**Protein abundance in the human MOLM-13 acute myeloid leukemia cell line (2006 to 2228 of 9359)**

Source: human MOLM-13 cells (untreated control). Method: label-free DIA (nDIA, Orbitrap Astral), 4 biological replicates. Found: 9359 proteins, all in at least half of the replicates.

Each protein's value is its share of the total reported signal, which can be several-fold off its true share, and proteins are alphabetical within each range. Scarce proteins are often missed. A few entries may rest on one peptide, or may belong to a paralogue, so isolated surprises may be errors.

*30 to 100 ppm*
  ATP-binding cassette sub-family B member 10, mitochondrial (ABCB10)
  ATP-binding cassette sub-family D member 3 (ABCD3)
  3-ketoacyl-CoA thiolase, peroxisomal (ACAA1)
  Beta-centractin (ACTR1B)
  1-acyl-sn-glycerol-3-phosphate acyltransferase epsilon (AGPAT5)
  Anthrax toxin receptor 1 (ANTXR1)
  Rho GTPase-activating protein 45 (ARHGAP45)
  cAMP-regulated phosphoprotein 19 (ARPP19)
  Histone chaperone ASF1A (ASF1A)
  Histone-lysine N-methyltransferase ASH1L (ASH1L)
  ATPase family AAA domain-containing protein 2 (ATAD2)
  V-type proton ATPase subunit S1 (ATP6AP1)
  Beta-2-microglobulin (B2M)
  Vesicle transport protein SEC20 (BNIP1)
  UPF0488 protein C8orf33 (C8orf33)
  Parafibromin (CDC73)
  CDK5 regulatory subunit-associated protein 3 (CDK5RAP3)
  CDKN2A-interacting protein (CDKN2AIP)
  CUGBP Elav-like family member 2 (CELF2)
  Ceramide synthase 2 (CERS2)
  Craniofacial development protein 1 (CFDP1)
  Chromosome alignment-maintaining phosphoprotein 1 (CHAMP1)
  Probable cytosolic iron-sulfur protein assembly protein CIAO1 (CIAO1)
  CDGSH iron-sulfur domain-containing protein 2 (CISD2)
  Mitochondrial disaggregase (CLPB)
  Lipid scramblase CLPTM1L (CLPTM1L)
  Clathrin light chain B (CLTB)
  COX assembly mitochondrial protein 2 homolog (CMC2)
  Bifunctional coenzyme A synthase (COASY)
  COP9 signalosome complex subunit 3 (COPS3)
  CTP synthase 2 (CTPS2)
  Cullin-1 (CUL1)
  CWF19-like protein 1 (CWF19L1)
  Dynactin subunit 1 (DCTN1)
  Probable ATP-dependent RNA helicase DDX52 (DDX52)
  DNA fragmentation factor subunit alpha (DFFA)
  Dihydrofolate reductase (DHFR)
  Deoxyhypusine synthase (DHPS)
  Dehydrogenase/reductase SDR family member 7 (DHRS7)
  Deoxynucleotidyltransferase terminal-interacting protein 2 (DNTTIP2)
  Dipeptidyl peptidase 2 (DPP7)
  Dipeptidyl peptidase 9 (DPP9)
  Dihydropyrimidinase-related protein 4 (DPYSL4)
  Dr1-associated corepressor (DRAP1)
  D-aminoacyl-tRNA deacylase 1 (DTD1)
  Dysferlin (DYSF)
  Translation initiation factor eIF2B subunit delta (EIF2B4)
  Eukaryotic translation initiation factor 4E-binding protein 1 (EIF4EBP1)
  Elongator complex protein 1 (ELP1)
  Echinoderm microtubule-associated protein-like 6 (EML6)
  Enolase-phosphatase E1 (ENOPH1)
  Alpha-endosulfine (ENSA)
  Exosome complex component RRP4 (EXOSC2)
  Exosome complex component RRP45 (EXOSC9)
  Acyl-CoA 6-desaturase (FADS2)
  FAS-associated factor 2 (FAF2)
  Protein FAM91A1 (FAM91A1)
  Fatty acyl-CoA reductase 1 (FAR1)
  Fermitin family homolog 1 (FERMT1)
  FAD synthase (FLAD1)
  Flotillin-2 (FLOT2)
  FUN14 domain-containing protein 2 (FUNDC2)
  GTP cyclohydrolase 1 feedback regulatory protein (GCHFR)
  Glutamate--cysteine ligase catalytic subunit (GCLC)
  Beta-galactosidase (GLB1)
  Glomulin (GLMN)
  Glutaredoxin-1 (GLRX)
  Glia maturation factor gamma (GMFG)
  Guanine nucleotide-binding protein G(q) subunit alpha (GNAQ)
  Vesicle transport protein GOT1B (GOLT1B)
  G-patch domain and KOW motifs-containing protein (GPKOW)
  COP9 signalosome complex subunit 1 (GPS1)
  G-rich sequence factor 1 (GRSF1)
  Glycogenin-1 (GYG1)
  5'-deoxynucleotidase HDDC2 (HDDC2)
  Heme-binding protein 1 (HEBP1)
  Beta-hexosaminidase subunit alpha (HEXA)
  3-hydroxyisobutyryl-CoA hydrolase, mitochondrial (HIBCH)
  Isocitrate dehydrogenase [NAD] subunit beta, mitochondrial (IDH3B)
  Inosine-5'-monophosphate dehydrogenase 1 (IMPDH1)
  Immunity-related GTPase family Q protein (IRGQ)
  IST1 homolog (IST1)
  Isovaleryl-CoA dehydrogenase, mitochondrial (IVD)
  Kinesin-like protein KIF2C (KIF2C)
  Kinesin-like protein KIFC1 (KIFC1)
  Kinesin light chain 2 (KLC2)
  Importin subunit alpha-7 (KPNA6)
  Keratin, type I cytoskeletal 14 (KRT14)
  Dolichyl-diphosphooligosaccharide--protein glycosyltransferase subunit KCP2 (KRTCAP2)
  Kynurenine--oxoglutarate transaminase 3 (KYAT3)
  LanC-like protein 2 (LANCL2)
  La-related protein 4B (LARP4B)
  Lipid droplet-associated hydrolase (LDAH)
  Complex III assembly factor LYRM7 (LYRM7)
  Cation-dependent mannose-6-phosphate receptor (M6PR)
  Dual specificity mitogen-activated protein kinase kinase 2 (MAP2K2)
  Mitogen-activated protein kinase kinase kinase 20 (MAP3K20)
  Mitogen-activated protein kinase kinase kinase kinase 4 (MAP4K4)
  Multiple coagulation factor deficiency protein 2 (MCFD2)
  Mini-chromosome maintenance complex-binding protein (MCMBP)
  Mediator of DNA damage checkpoint protein 1 (MDC1)
  rRNA methyltransferase 3, mitochondrial (MRM3)
  Large ribosomal subunit protein uL13m (MRPL13)
  Large ribosomal subunit protein uL24m (MRPL24)
  Large ribosomal subunit protein uL3m (MRPL3)
  Large ribosomal subunit protein mL39 (MRPL39)
  Large ribosomal subunit protein mL40 (MRPL40)
  Large ribosomal subunit protein uL29m (MRPL47)
  Large ribosomal subunit protein mL49 (MRPL49)
  Large ribosomal subunit protein mL50 (MRPL50)
  Small ribosomal subunit protein uS2m (MRPS2)
  Small ribosomal subunit protein uS9m (MRPS9)
  Unconventional myosin-XVIIIa (MYO18A)
  Nicotinate phosphoribosyltransferase (NAPRT)
  NADH dehydrogenase [ubiquinone] 1 alpha subcomplex subunit 2 (NDUFA2)
  NADH dehydrogenase [ubiquinone] 1 alpha subcomplex subunit 6 (NDUFA6)
  NADH dehydrogenase [ubiquinone] 1 beta subcomplex subunit 1 (NDUFB1)
  NADH dehydrogenase [ubiquinone] 1 subunit C2 (NDUFC2)
  NADH dehydrogenase [ubiquinone] iron-sulfur protein 5 (NDUFS5)
  NADH dehydrogenase [ubiquinone] iron-sulfur protein 7, mitochondrial (NDUFS7)
  Ribosome quality control complex subunit NEMF (NEMF)
  Protein Niban 2 (NIBAN2)
  MKI67 FHA domain-interacting nucleolar phosphoprotein (NIFK)
  RNA-binding protein NOB1 (NOB1)
  N-terminal Xaa-Pro-Lys N-methyltransferase 1 (NTMT1)
  Diphosphoinositol polyphosphate phosphohydrolase 1 (NUDT3)
  FMR1-interacting protein NUFIP2 (NUFIP2)
  Inactive ubiquitin thioesterase OTULINL (OTULINL)
  Prolyl 3-hydroxylase 1 (P3H1)
  Protein-arginine deiminase type-2 (PADI2)
  RNA polymerase II-associated factor 1 homolog (PAF1)
  Phosducin-like protein (PDCL)
  PDZ and LIM domain protein 7 (PDLIM7)
  Sister chromatid cohesion protein PDS5 homolog B (PDS5B)
  Proline-, glutamic acid- and leucine-rich protein 1 (PELP1)
  GPI-anchor transamidase component PIGU (PIGU)
  Phospholipase A-2-activating protein (PLAA)
  Pleiotropic regulator 1 (PLRG1)
  DNA-directed RNA polymerase II subunit RPB1 (POLR2A)
  DNA-directed RNA polymerase II subunit RPB3 (POLR2C)
  DNA-directed RNA polymerases I, II, and III subunit RPABC5 (POLR2L)
  Peptidyl-prolyl cis-trans isomerase E (PPIE)
  Peptidyl-prolyl cis-trans isomerase-like 1 (PPIL1)
  Serine/threonine-protein phosphatase PP1-beta catalytic subunit (PPP1CB)
  DNA primase large subunit (PRIM2)
  5'-AMP-activated protein kinase catalytic subunit alpha-1 (PRKAA1)
  cAMP-dependent protein kinase type II-alpha regulatory subunit (PRKAR2A)
  Phosphoribosyl pyrophosphate synthase-associated protein 2 (PRPSAP2)
  Receptor-type tyrosine-protein phosphatase C (PTPRC)
  Partner of Y14 and mago (PYM1)
  Queuine tRNA-ribosyltransferase catalytic subunit 1 (QTRT1)
  Ras-related protein Rab-4B (RAB4B)
  Geranylgeranyl transferase type-2 subunit alpha (RABGGTA)
  Ran-binding protein 17 (RANBP17)
  Retinoblastoma-associated protein (RB1)
  RNA-binding protein 12 (RBM12)
  Splicing factor 45 (RBM17)
  RNA-binding protein 34 (RBM34)
  RNA-binding protein 42 (RBM42)
  RNA 3'-terminal phosphate cyclase-like protein (RCL1)
  Replication factor C subunit 1 (RFC1)
  Ribonuclease H2 subunit A (RNASEH2A)
  Protein XRP2 (RP2)
  RNA polymerase II-associated protein 3 (RPAP3)
  Ribulose-phosphate 3-epimerase (RPE)
  Ribosome production factor 1 (RPF1)
  Ribosomal protein S6 kinase alpha-3 (RPS6KA3)
  Ribosomal RNA processing protein 1 homolog B (RRP1B)
  RNA polymerase-associated protein RTF1 homolog (RTF1)
  Deoxynucleoside triphosphate triphosphohydrolase SAMHD1 (SAMHD1)
  Scavenger receptor class B member 1 (SCARB1)
  Syntenin-1 (SDCBP)
  Protein transport protein Sec61 subunit gamma (SEC61G)
  Septin-6 (SEPTIN6)
  Superkiller complex protein 8 (SKIC8)
  Mitochondrial glutamate carrier 1 (SLC25A22)
  Zinc transporter 7 (SLC30A7)
  Nucleotide sugar transporter SLC35B4 (SLC35B4)
  Sodium-coupled neutral amino acid transporter 5 (SLC38A5)
  Survival of motor neuron-related-splicing factor 30 (SMNDC1)
  Signal peptidase complex subunit 1 (SPCS1)
  Sepiapterin reductase (SPR)
  SPRY domain-containing protein 4 (SPRYD4)
  Serglycin (SRGN)
  SRSF protein kinase 1 (SRPK1)
  Signal recognition particle receptor subunit alpha (SRPRA)
  Signal transducer and activator of transcription 5A (STAT5A)
  Serine/threonine-protein kinase 26 (STK26)
  Stathmin-2 (STMN2)
  Stomatin (STOM)
  E3 ubiquitin-protein ligase CHIP (STUB1)
  Inactive C-alpha-formylglycine-generating enzyme 2 (SUMF2)
  Transcription elongation factor SPT5 (SUPT5H)
  Symplekin (SYMPK)
  Tax1-binding protein 3 (TAX1BP3)
  TBC1 domain family member 15 (TBC1D15)
  Tubulin-specific chaperone D (TBCD)
  Thymidine kinase, cytosolic (TK1)
  Transmembrane emp24 domain-containing protein 4 (TMED4)
  Transmembrane protein 205 (TMEM205)
  Transmembrane protein 214 (TMEM214)
  Cell cycle control protein 50A (TMEM30A)
  Thioredoxin-related transmembrane protein 2 (TMX2)
  Thioredoxin-related transmembrane protein 4 (TMX4)
  Mitochondrial import receptor subunit TOM5 homolog (TOMM5)
  Tonsoku-like protein (TONSL)
  Transformer-2 protein homolog alpha (TRA2A)
  Trafficking protein particle complex subunit 3 (TRAPPC3)
  E3 ubiquitin-protein ligase TRIM21 (TRIM21)
  Multifunctional methyltransferase subunit TRM112-like protein (TRMT112)
  Translocator protein (TSPO)
  Thioredoxin reductase 2, mitochondrial (TXNRD2)
  Thymidine phosphorylase (TYMP)
  UDP-N-acetylhexosamine pyrophosphorylase-like protein 1 (UAP1L1)
  Ubiquitin-like domain-containing CTD phosphatase 1 (UBLCP1)
  Protein unc-13 homolog D (UNC13D)
  Regulator of nonsense transcripts 2 (UPF2)
  Uroporphyrinogen decarboxylase (UROD)
  Small subunit processome component 20 homolog (UTP20)
  Vesicle-associated membrane protein 3 (VAMP3)
  Exportin-4 (XPO4)
  Synaptobrevin homolog YKT6 (YKT6)
  Zinc finger CCCH domain-containing protein 11A (ZC3H11A)